**PRCP (Prolylcarboxypeptidase) in Chlorocebus sabaeus**

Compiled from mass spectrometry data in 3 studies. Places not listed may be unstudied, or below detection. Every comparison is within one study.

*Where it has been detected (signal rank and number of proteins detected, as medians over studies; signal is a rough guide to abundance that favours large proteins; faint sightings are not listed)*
* Vero E6 cells: no. 3200 of 6100 (1 study)
* COS-7 cells: no. 3600 of 7900 (1 study)
* Vero E6 cells (Chlorocebus sabaeus with Severe acute respiratory syndrome coronavirus 2): no. 3000 of 5300 (2 studies, 2400 to 3500)